Triticum aestivum LOC123097326, 40S ribosomal protein S28

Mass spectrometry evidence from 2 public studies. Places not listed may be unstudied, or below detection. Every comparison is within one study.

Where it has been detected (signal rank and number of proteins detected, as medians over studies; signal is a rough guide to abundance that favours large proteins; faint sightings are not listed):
  root: rank 550 of 6100 (1 study)
  leaf: rank 690 of 4100 (1 study)

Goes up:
  leaves of hydroponically grown wheat seedlings (cultivar Leningradskaya 6); drought (20% PEG-6000, 8 days) vs control: 1.5x (n=3)